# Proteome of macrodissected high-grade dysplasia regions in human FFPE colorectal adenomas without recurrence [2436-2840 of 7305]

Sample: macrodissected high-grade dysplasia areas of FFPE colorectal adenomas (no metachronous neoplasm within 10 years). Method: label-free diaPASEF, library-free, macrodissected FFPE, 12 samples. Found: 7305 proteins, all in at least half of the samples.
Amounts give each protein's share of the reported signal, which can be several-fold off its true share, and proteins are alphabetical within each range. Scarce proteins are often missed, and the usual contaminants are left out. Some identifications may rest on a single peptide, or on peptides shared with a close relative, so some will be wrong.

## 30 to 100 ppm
Gene	Protein
AACS	Acetoacetyl-CoA synthetase
ABAT	4-aminobutyrate aminotransferase, mitochondrial
ABCC1	Multidrug resistance-associated protein 1
ABCD3	ATP-binding cassette sub-family D member 3
ABLIM1	Actin-binding LIM protein 1
ABR	Active breakpoint cluster region-related protein
ABRAXAS2	BRISC complex subunit Abraxas 2
ACACA	Acetyl-CoA carboxylase 1
ACBD3	Golgi resident protein GCP60
ACP2	Lysosomal acid phosphatase
ACSL1	Long-chain-fatty-acid--CoA ligase 1
ADCY5	Adenylate cyclase type 5
ADGRE5	Adhesion G protein-coupled receptor E5
ADI1	Acireductone dioxygenase
AGK	Acylglycerol kinase, mitochondrial
AGO1	Protein argonaute-1
AGO2	Protein argonaute-2
AGPAT2	1-acyl-sn-glycerol-3-phosphate acyltransferase beta
AGTRAP	Type-1 angiotensin II receptor-associated protein
AHCTF1	Protein ELYS
AKR1B1	Aldo-keto reductase family 1 member B1
ALDH16A1	Aldehyde dehydrogenase family 16 member A1
ALDH5A1	Succinate-semialdehyde dehydrogenase, mitochondrial
AP1G2	AP-1 complex subunit gamma-like 2
APCS	Serum amyloid P-component
ARFGEF2	Brefeldin A-inhibited guanine nucleotide-exchange protein 2
ARHGEF2	Rho guanine nucleotide exchange factor 2
ARID1A	AT-rich interactive domain-containing protein 1A
ARPC5L	Actin-related protein 2/3 complex subunit 5-like protein
ARPP19	cAMP-regulated phosphoprotein 19
ARRDC1	Arrestin domain-containing protein 1
ASCC3	Activating signal cointegrator 1 complex subunit 3
ASPSCR1	Tether containing UBX domain for GLUT4
ATAD1	Outer mitochondrial transmembrane helix translocase
ATG3	Ubiquitin-like-conjugating enzyme ATG3
ATG9A	Autophagy-related protein 9A
ATL3	Atlastin-3
ATP13A1	Endoplasmic reticulum transmembrane helix translocase
ATP6V1C1	V-type proton ATPase subunit C 1
ATXN10	Ataxin-10
ATXN3	Ataxin-3
BABAM1	BRISC and BRCA1-A complex member 1
BAZ1B	Tyrosine-protein kinase BAZ1B
BCAP29	B-cell receptor-associated protein 29
BCAR1	Breast cancer anti-estrogen resistance protein 1
BCKDK	Branched-chain alpha-ketoacid dehydrogenase kinase
BIRC6	Dual E2 ubiquitin-conjugating enzyme/E3 ubiquitin-protein ligase BIRC6
BLMH	Bleomycin hydrolase
BLOC1S4	Biogenesis of lysosome-related organelles complex 1 subunit 4
BOLA1	BolA-like protein 1
BPHL	Serine hydrolase BPHL
BPNT1	3'(2'),5'-bisphosphate nucleotidase 1
BUD23	18S rRNA (guanine-N(7))-methyltransferase
C1orf122	Uncharacterized protein C1orf122
C1QA	Complement C1q subcomponent subunit A
C5	Complement C5
C9	Complement component C9
CANT1	Soluble calcium-activated nucleotidase 1
CARM1	Histone-arginine methyltransferase CARM1
CASP6	Caspase-6
CAV1	Caveolin-1
CCDC90B	Coiled-coil domain-containing protein 90B, mitochondrial
CCL24	C-C motif chemokine 24
CCZ1B/CCZ1	Vacuolar fusion protein CCZ1 homolog B
CD2BP2	CD2 antigen cytoplasmic tail-binding protein 2
CD47	Leukocyte surface antigen CD47
CDK5	Cyclin-dependent kinase 5
CDS2	Phosphatidate cytidylyltransferase 2
CELF2	CUGBP Elav-like family member 2
CEPT1	Choline/ethanolaminephosphotransferase 1
CFDP1	Craniofacial development protein 1
CFH	Complement factor H
CHCHD6	MICOS complex subunit MIC25
CHMP1A	Charged multivesicular body protein 1a
CHMP4C	Charged multivesicular body protein 4c
CHP1	Calcineurin B homologous protein 1
CHP2	Calcineurin B homologous protein 2
CHPT1	Cholinephosphotransferase 1
CIRBP	Cold-inducible RNA-binding protein
CKAP5	Cytoskeleton-associated protein 5
CLCC1	Chloride channel CLIC-like protein 1
CLIC4	Chloride intracellular channel protein 4
CLIP2	CAP-Gly domain-containing linker protein 2
CLPX	ATP-dependent clpX-like chaperone, mitochondrial
CLYBL	Citramalyl-CoA lyase, mitochondrial
CNPY3	Protein canopy homolog 3
COA6	Cytochrome c oxidase assembly factor 6 homolog
COG4	Conserved oligomeric Golgi complex subunit 4
COG8	Conserved oligomeric Golgi complex subunit 8
COL15A1	Collagen alpha-1(XV) chain
COL5A3	Collagen alpha-3(V) chain
COMMD4	COMM domain-containing protein 4
COMTD1	Catechol O-methyltransferase domain-containing protein 1
COQ3	Ubiquinone biosynthesis O-methyltransferase, mitochondrial
CPSF2	Cleavage and polyadenylation specificity factor subunit 2
CPSF3	Cleavage and polyadenylation specificity factor subunit 3
CROCC	Rootletin
CRYAB	Alpha-crystallin B chain
CRYM	Ketimine reductase mu-crystallin
CTNNA2	Catenin alpha-2
CUL4A	Cullin-4A
CXADR	Coxsackievirus and adenovirus receptor
CXorf38	Uncharacterized protein CXorf38
CYGB	Cytoglobin
DBT	Lipoamide acyltransferase component of branched-chain alpha-keto acid dehydrogenase complex, mitochondrial
DCK	Deoxycytidine kinase
DCN	Decorin
DDX56	Probable ATP-dependent RNA helicase DDX56
DERPC	Decreased expression in renal and prostate cancer protein
DGUOK	Deoxyguanosine kinase, mitochondrial
DHX16	Pre-mRNA-splicing factor ATP-dependent RNA helicase DHX16
DMAC1	Distal membrane-arm assembly complex protein 1
DMTN	Dematin
DNAAF5	Dynein axonemal assembly factor 5
DNAJC30	DnaJ homolog subfamily C member 30, mitochondrial
DNAJC9	DnaJ homolog subfamily C member 9
DNMT1	DNA (cytosine-5)-methyltransferase 1
DPY19L1	Dpy-19 like C-mannosyltransferase 1
DR1	Protein Dr1
DUOX2	Dual oxidase 2
EFEMP1	EGF-containing fibulin-like extracellular matrix protein 1
ELAPOR1	Endosome/lysosome-associated apoptosis and autophagy regulator 1
ELMO3	Engulfment and cell motility protein 3
ELMOD2	ELMO domain-containing protein 2
EMG1	Ribosomal RNA small subunit methyltransferase NEP1
ENTPD5	Nucleoside diphosphate phosphatase ENTPD5
EPDR1	Mammalian ependymin-related protein 1
ERAP2	Endoplasmic reticulum aminopeptidase 2
ERBB2	Receptor tyrosine-protein kinase erbB-2
ESRP2	Epithelial splicing regulatory protein 2
EXOC8	Exocyst complex component 8
EXOSC4	Exosome complex component RRP41
EXOSC5	Exosome complex component RRP46
EXOSC9	Exosome complex component RRP45
F11R	Junctional adhesion molecule A
F2	Prothrombin
FAH	Fumarylacetoacetase
FAM83H	Protein FAM83H
FAM98A	Protein FAM98A
FASTKD5	FAST kinase domain-containing protein 5, mitochondrial
FBLIM1	Filamin-binding LIM protein 1
FBN2	Fibrillin-2
FHIT	Bis(5'-adenosyl)-triphosphatase
FIP1L1	Pre-mRNA 3'-end-processing factor FIP1
FKBP10	Peptidyl-prolyl cis-trans isomerase FKBP10
FLNC	Filamin-C
FLOT2	Flotillin-2
FLYWCH2	FLYWCH family member 2
FN3K	Fructosamine-3-kinase
FOXRED1	FAD-dependent oxidoreductase domain-containing protein 1
FRYL	Protein furry homolog-like
FSCN1	Fascin
FYCO1	FYVE and coiled-coil domain-containing protein 1
G3BP2	Ras GTPase-activating protein-binding protein 2
GAL3ST2	Galactose-3-O-sulfotransferase 2
GALNT12	Polypeptide N-acetylgalactosaminyltransferase 12
GALNT4	Polypeptide N-acetylgalactosaminyltransferase 4
GATB	Glutamyl-tRNA(Gln) amidotransferase subunit B, mitochondrial
GBP2	Guanylate-binding protein 2
GCLC	Glutamate--cysteine ligase catalytic subunit
GEMIN4	Gem-associated protein 4
GEMIN5	Gem-associated protein 5
GFAP	Glial fibrillary acidic protein
GFER	FAD-linked sulfhydryl oxidase ALR
GGCT	Gamma-glutamylcyclotransferase
GK	Glycerol kinase
GLS	Glutaminase kidney isoform, mitochondrial
GMFG	Glia maturation factor gamma
GNS	N-acetylglucosamine-6-sulfatase
GOLGA2	Golgin subfamily A member 2
GOLGA3	Golgin subfamily A member 3
GOLGA4	Golgin subfamily A member 4
GOPC	Golgi-associated PDZ and coiled-coil motif-containing protein
GPRC5A	Retinoic acid-induced protein 3
GPS1	COP9 signalosome complex subunit 1
GPX4	Phospholipid hydroperoxide glutathione peroxidase GPX4
GRIPAP1	GRIP1-associated protein 1
GRK2	Beta-adrenergic receptor kinase 1
GSTM3	Glutathione S-transferase Mu 3
GSTT1	Glutathione S-transferase theta-1
HAAO	3-hydroxyanthranilate 3,4-dioxygenase
HAGHL	Hydroxyacylglutathione hydrolase-like protein
HDAC6	Protein deacetylase HDAC6
HEATR3	HEAT repeat-containing protein 3
HECTD3	E3 ubiquitin-protein ligase HECTD3
HGH1	Protein HGH1 homolog
HLA-DRA	HLA class II histocompatibility antigen, DR alpha chain
HMGN1	Non-histone chromosomal protein HMG-14
HNRNPH2	Heterogeneous nuclear ribonucleoprotein H2
IDH3G	Isocitrate dehydrogenase [NAD] subunit gamma, mitochondrial
IFI30	Gamma-interferon-inducible lysosomal thiol reductase
IFT27	Intraflagellar transport protein 27 homolog
IGLV3-10/IGLV3-1	Immunoglobulin lambda variable 3-10
IK	Protein Red
INTS8	Integrator complex subunit 8
ITCH	E3 ubiquitin-protein ligase Itchy homolog
ITGB5	Integrin beta-5
ITIH4	Inter-alpha-trypsin inhibitor heavy chain H4
ITPRID2	Protein ITPRID2
KANK2	KN motif and ankyrin repeat domain-containing protein 2
KDM1A	Lysine-specific histone demethylase 1A
KLC1	Kinesin light chain 1
KPNA6	Importin subunit alpha-7
LAGE3	EKC/KEOPS complex subunit LAGE3
LAMTOR5	Ragulator complex protein LAMTOR5
LDAH	Lipid droplet-associated hydrolase
LSG1	Large subunit GTPase 1 homolog
LXN	Latexin
LZTFL1	Leucine zipper transcription factor-like protein 1
M6PR	Cation-dependent mannose-6-phosphate receptor
MAD1L1	Mitotic spindle assembly checkpoint protein MAD1
MAGED2	Melanoma-associated antigen D2
MAN2B1	Lysosomal alpha-mannosidase
MESD	LRP chaperone MESD
METAP2	Methionine aminopeptidase 2
MFN1	Mitofusin-1
MFN2	Mitofusin-2
MIA2	Melanoma inhibitory activity protein 2
MIOS	GATOR2 complex protein MIOS
MLKL	Mixed lineage kinase domain-like protein
MMGT1	ER membrane protein complex subunit 5
MMP9	Matrix metalloproteinase-9
MMS19	MMS19 nucleotide excision repair protein homolog
MPRIP	Myosin phosphatase Rho-interacting protein
MRPL1	Large ribosomal subunit protein uL1m
MRPL16	Large ribosomal subunit protein uL16m
MRPL3	Large ribosomal subunit protein uL3m
MRPL45	Large ribosomal subunit protein mL45
MRPS30	Large ribosomal subunit protein mL65
MRPS31	Small ribosomal subunit protein mS31
MT-ND4	NADH-ubiquinone oxidoreductase chain 4
MT-ND5	NADH-ubiquinone oxidoreductase chain 5
MYCBP	c-Myc-binding protein
MYO1G	Unconventional myosin-Ig
MYO5C	Unconventional myosin-Vc
NCAPD2	Condensin complex subunit 1
NDRG3	Protein NDRG3
NDUFA2	NADH dehydrogenase [ubiquinone] 1 alpha subcomplex subunit 2
NDUFA6	NADH dehydrogenase [ubiquinone] 1 alpha subcomplex subunit 6
NDUFAF4	NADH dehydrogenase [ubiquinone] 1 alpha subcomplex assembly factor 4
NDUFAF7	Protein arginine methyltransferase NDUFAF7, mitochondrial
NDUFB2	NADH dehydrogenase [ubiquinone] 1 beta subcomplex subunit 2, mitochondrial
NDUFS8	NADH dehydrogenase [ubiquinone] iron-sulfur protein 8, mitochondrial
NECAP2	Adaptin ear-binding coat-associated protein 2
NEDD4L	E3 ubiquitin-protein ligase NEDD4-like
NEK7	Serine/threonine-protein kinase Nek7
NELFA	Negative elongation factor A
NELFE	Negative elongation factor E
NES	Nestin
NF1	Neurofibromin
NFS1	Cysteine desulfurase
NFYC	Nuclear transcription factor Y subunit gamma
NIPBL	Nipped-B-like protein
NMD3	60S ribosomal export protein NMD3
NNMT	Nicotinamide N-methyltransferase
NOL6	Nucleolar protein 6
NOXO1	NADPH oxidase organizer 1
NRF1	Nuclear respiratory factor 1
NSDHL	Sterol-4-alpha-carboxylate 3-dehydrogenase, decarboxylating
NT5DC3	5'-nucleotidase domain-containing protein 3
NUBPL	Iron-sulfur cluster transfer protein NUBPL
NUCB2	Nucleobindin-2
NUDCD2	NudC domain-containing protein 2
NUP153	Nuclear pore complex protein Nup153
OGFOD3	2-oxoglutarate and iron-dependent oxygenase domain-containing protein 3
OGT	UDP-N-acetylglucosamine--peptide N-acetylglucosaminyltransferase 110 kDa subunit
ORM2	Alpha-1-acid glycoprotein 2
OTULIN	Ubiquitin thioesterase otulin
OXR1	Oxidation resistance protein 1
PANK4	4'-phosphopantetheine phosphatase
PAWR	PRKC apoptosis WT1 regulator protein
PDLIM4	PDZ and LIM domain protein 4
PELP1	Proline-, glutamic acid- and leucine-rich protein 1
PLBD1	Phospholipase B-like 1
PLEKHG3	Pleckstrin homology domain-containing family G member 3
PNPLA6	Patatin-like phospholipase domain-containing protein 6
POGLUT3	Protein O-glucosyltransferase 3
PPID	Peptidyl-prolyl cis-trans isomerase D
PPIL3	Peptidyl-prolyl cis-trans isomerase-like 3
PRKACB	cAMP-dependent protein kinase catalytic subunit beta
PRKAG1	5'-AMP-activated protein kinase subunit gamma-1
PROCR	Endothelial protein C receptor
PRRC1	Protein PRRC1
PSMD4	26S proteasome non-ATPase regulatory subunit 4
PTGES2	Prostaglandin E synthase 2
PTPA	Serine/threonine-protein phosphatase 2A activator
PTPN1	Tyrosine-protein phosphatase non-receptor type 1
PTPRA	Receptor-type tyrosine-protein phosphatase alpha
PTPRC	Receptor-type tyrosine-protein phosphatase C
PTPRF	Receptor-type tyrosine-protein phosphatase F
PTRHD1	Putative peptidyl-tRNA hydrolase PTRHD1
PXDN	Peroxidasin homolog
PXN	Paxillin
RAB32	Ras-related protein Rab-32
RAB9A	Ras-related protein Rab-9A
RABEP2	Rab GTPase-binding effector protein 2
RABGAP1	Rab GTPase-activating protein 1
RABL3	Rab-like protein 3
RAP1GDS1	Rap1 GTPase-GDP dissociation stimulator 1
RECQL	ATP-dependent DNA helicase Q1
REL	Proto-oncogene c-Rel
RELA	Transcription factor p65
RER1	Protein RER1
RETSAT	All-trans-retinol 13,14-reductase
RFC2	Replication factor C subunit 2
RFC4	Replication factor C subunit 4
RHEB	GTP-binding protein Rheb
RHOC	Rho-related GTP-binding protein RhoC
RHOG	Rho-related GTP-binding protein RhoG
RNASEH2C	Ribonuclease H2 subunit C
RPA3	Replication protein A 14 kDa subunit
RPF2	Ribosome production factor 2 homolog
RPL21	Large ribosomal subunit protein eL21
RPL24	Large ribosomal subunit protein eL24
RPRD1A	Regulation of nuclear pre-mRNA domain-containing protein 1A
RPS23	Small ribosomal subunit protein uS12
RRAGB	Ras-related GTP-binding protein B
SAFB2	Scaffold attachment factor B2
SAMD1	Sterile alpha motif domain-containing protein 1
SATB2	DNA-binding protein SATB2
SCO2	Protein SCO2 homolog, mitochondrial
SDR39U1	Epimerase family protein SDR39U1
SEC24A	Protein transport protein Sec24A
SF3B6	Splicing factor 3B subunit 6
SFXN2	Sideroflexin-2
SFXN4	Sideroflexin-4
SGTA	Small glutamine-rich tetratricopeptide repeat-containing protein alpha
SH3KBP1	SH3 domain-containing kinase-binding protein 1
SIGIRR	Single Ig IL-1-related receptor
SIN3A	Paired amphipathic helix protein Sin3a
SLC25A22	Mitochondrial glutamate carrier 1
SLC67A1	Solute carrier family 67 member A1
SLFN5	Schlafen family member 5
SLK	STE20-like serine/threonine-protein kinase
SMARCE1	SWI/SNF-related matrix-associated actin-dependent regulator of chromatin subfamily E member 1
SMTN	Smoothelin
SNAP29	Synaptosomal-associated protein 29
SNRNP40	U5 small nuclear ribonucleoprotein 40 kDa protein
SNRPE	Small nuclear ribonucleoprotein E
SNW1	SNW domain-containing protein 1
SNX17	Sorting nexin-17
SORBS1	Sorbin and SH3 domain-containing protein 1
SPRYD4	SPRY domain-containing protein 4
SPTA1	Spectrin alpha chain, erythrocytic 1
SPTB	Spectrin beta chain, erythrocytic
SRPK1	SRSF protein kinase 1
SRPRA	Signal recognition particle receptor subunit alpha
SRSF5	Serine/arginine-rich splicing factor 5
STAM2	Signal transducing adapter molecule 2
STAT6	Signal transducer and activator of transcription 6
STK38	Serine/threonine-protein kinase 38
STK4	Serine/threonine-protein kinase 4
STXBP3	Syntaxin-binding protein 3
SUN2	SUN domain-containing protein 2
SURF1	Surfeit locus protein 1
SWAP70	Switch-associated protein 70
TAPBPL	Tapasin-related protein
TBC1D10B	TBC1 domain family member 10B
TBC1D9B	TBC1 domain family member 9B
TBL2	Transducin beta-like protein 2
TCIRG1	V-type proton ATPase 116 kDa subunit a 3
TERF2	Telomeric repeat-binding factor 2
TERF2IP	Telomeric repeat-binding factor 2-interacting protein 1
TFCP2	Alpha-globin transcription factor CP2
TFIP11	Tuftelin-interacting protein 11
TGOLN2	Trans-Golgi network integral membrane protein 2
THBS1	Thrombospondin-1
THUMPD1	THUMP domain-containing protein 1
TIMM29	Mitochondrial import inner membrane translocase subunit Tim29
TMED1	Transmembrane emp24 domain-containing protein 1
TMEM11	Transmembrane protein 11, mitochondrial
TMEM192	Transmembrane protein 192
TMEM30A	Cell cycle control protein 50A
TMLHE	Trimethyllysine dioxygenase, mitochondrial
TMT1A	Thiol S-methyltransferase TMT1A
TMT1B	Thiol S-methyltransferase TMT1B
TOR4A	Torsin-4A
TRAPPC14	Trafficking protein particle complex subunit 14
TRIP6	Thyroid receptor-interacting protein 6
TRMT1	tRNA (guanine(26)-N(2))-dimethyltransferase
TRNT1	CCA tRNA nucleotidyltransferase 1, mitochondrial
TXLNA	Alpha-taxilin
TXNRD2	Thioredoxin reductase 2, mitochondrial
U2AF1	Splicing factor U2AF 35 kDa subunit
UBE2L6	Ubiquitin/ISG15-conjugating enzyme E2 L6
UBXN4	UBX domain-containing protein 4
UCHL5	Ubiquitin carboxyl-terminal hydrolase isozyme L5
UQCR10	Cytochrome b-c1 complex subunit 9
URGCP	Up-regulator of cell proliferation
VAMP3	Vesicle-associated membrane protein 3
VPS13A	Intermembrane lipid transfer protein VPS13A
VPS28	Vacuolar protein sorting-associated protein 28 homolog
VPS51	Vacuolar protein sorting-associated protein 51 homolog
WASH6P	WAS protein family homolog 6
WDR13	WD repeat-containing protein 13
WIPF1	WAS/WASL-interacting protein family member 1
WNK2	Serine/threonine-protein kinase WNK2
XAB2	Pre-mRNA-splicing factor SYF1
XPOT	Exportin-T
YAF2	YY1-associated factor 2
YARS2	Tyrosine--tRNA ligase, mitochondrial
ZC3H4	Zinc finger CCCH domain-containing protein 4
ZC3HAV1L	Zinc finger CCCH-type antiviral protein 1-like
ZPR1	Zinc finger protein ZPR1
ZRANB2	Zinc finger Ran-binding domain-containing protein 2